Spleen metabolome in iron-infused mice four days after 10 Gy irradiation

Mice were given iron dextran infusions totalling 50 mg of iron, then 10 Gy of total-body caesium-137 radiation in two fractions. Their spleens were taken four days later and extracted in methanol, acetonitrile and water for LC-MS. Iron-infused mice that were not irradiated are the reference group. Such doses deplete lymphocytes and haematopoietic progenitors.

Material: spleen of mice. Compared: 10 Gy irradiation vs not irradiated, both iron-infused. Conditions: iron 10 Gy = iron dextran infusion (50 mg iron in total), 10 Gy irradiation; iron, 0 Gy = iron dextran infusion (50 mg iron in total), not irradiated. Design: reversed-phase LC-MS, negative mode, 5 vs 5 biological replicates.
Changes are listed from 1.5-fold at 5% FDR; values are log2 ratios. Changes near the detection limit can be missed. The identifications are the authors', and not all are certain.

Of 85 compounds tested, 19 were higher and 16 lower in “iron 10 Gy” than in “iron, 0 Gy”.

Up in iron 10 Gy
N-Acetylcitrulline: +1.9, 5/5 agree; Maltose or Sucrose: +1.6, 5/5 agree; Mannitol or Sorbitol: +1.3, 5/5 agree; Docosahexaenoic acid: +1.1, 5/5 agree; Glucuronic acid: +1.1, 5/5 agree; Dihomo-gamma-linolenic acid: +1.0, 5/5 agree; Uric acid: +1.0, 5/5 agree; 2-Aminomuconic acid: +1.0, 5/5 agree; Uracil: +1.0, 5/5 agree; Guanosine: +0.9, 5/5 agree; Glucose: +0.9, 5/5 agree; FA 18:1: +0.9, 5/5 agree; Ribose: +0.8, 5/5 agree; Docosapentaenoic acid: +0.8, 5/5 agree; FA 20:4: +0.8, 5/5 agree; 2-Hydroxyglutaric acid: +0.8, 5/5 agree; S1P: +0.8, 5/5 agree; FA 18:2: +0.7, 5/5 agree; N-Acetylneuraminic acid: +0.7, 5/5 agree.

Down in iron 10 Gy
GDP: -3.6, 5/5 agree; ATP: -3.5, 5/5 agree; Fructose 1,6-bisphosphate: -3.2, 5/5 agree; ADP: -3.0, 5/5 agree; CDP: -2.4, 5/5 agree; IMP: -2.3, 5/5 agree; Thymidine: -1.6, 5/5 agree; dAMP: -1.5, 5/5 agree; Quinolinic acid: -1.5, 5/5 agree; dGMP: -1.3, 5/5 agree; Phosphoethanolamine: -1.3, 5/5 agree; 2-Phosphoglyceric acid or 3-Phosphoglyceric acid: -1.1, 5/5 agree; Phosphoenolpyruvic acid: -0.9, 5/5 agree; Allantoin: -0.8, 5/5 agree; Caprylic acid: -0.7, 5/5 agree; Capric acid: -0.7, 5/5 agree.

Deoxynucleotides (dAMP, dGMP) and thymidine are lower, alongside ATP, GDP and CDP. This is consistent with loss of proliferating cells after irradiation. Polyunsaturated fatty acids such as docosahexaenoic, docosapentaenoic, dihomo-gamma-linolenic and arachidonic acid are higher.